**Homo sapiens CACNG1 – Voltage-dependent calcium channel gamma-1 subunit**

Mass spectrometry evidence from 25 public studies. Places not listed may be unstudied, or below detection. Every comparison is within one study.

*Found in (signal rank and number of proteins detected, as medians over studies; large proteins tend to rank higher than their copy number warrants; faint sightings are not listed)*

type 2 skeletal muscle fibers; rank 300 of 1900 (1 study)
type 1 skeletal muscle fibers; rank 480 of 1900 (1 study)
occipital artery; rank 750 of 4200 (1 study)
muscle-tendon tissue; rank 680 of 3000 (1 study)
skeletal muscle; rank 810 of 2200 (13 studies, middle half 630 to 1200)
skeletal muscle fibers; rank 830 of 2300 (6 studies, 520 to 1400)
soleus muscle; rank 1700 of 4700 (2 studies, 1000 to 2400)
myotubes; rank 2600 of 4800 (1 study)

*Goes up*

differentiation day 1 (24 h) vs proliferating myoblasts (day -1) — immortalized human KM155C25 skeletal muscle satellite cells — 1.3x (n=3)
differentiation day 2 (48 h) vs proliferating myoblasts (day -1) — immortalized human KM155C25 skeletal muscle satellite cells — 2.6x (n=3)
differentiation day 3 (72 h) vs proliferating myoblasts (day -1) — immortalized human KM155C25 skeletal muscle satellite cells — 6.2x (n=3)
differentiation day 4 (96 h) vs proliferating myoblasts (day -1) — immortalized human KM155C25 skeletal muscle satellite cells — 10x (n=3)
IGF1 supplementation vs none, day 3 of differentiation — primary human myotubes differentiated in culture from skeletal muscle myoblasts in serum-free medium — 2.8x (n=4)
IGF1 supplementation vs none, day 5 of differentiation — primary human myotubes differentiated in culture from skeletal muscle myoblasts in serum-free medium — 1.7x (n=4)
day 10 vs day 1 of differentiation, without IGF1 — primary human myotubes differentiated in culture from skeletal muscle myoblasts in serum-free medium — 7x (n=4)
day 10 vs day 1 of differentiation, with IGF1 — primary human myotubes differentiated in culture from skeletal muscle myoblasts in serum-free medium — 6.7x (n=4)

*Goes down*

long-term endurance training vs untrained, in men — vastus lateralis skeletal muscle of adult men — 1.3x (n=9)

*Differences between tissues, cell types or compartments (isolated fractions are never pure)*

type 2 vs type 1 fibres, before training — Homo sapiens — 1.7x higher (n=4)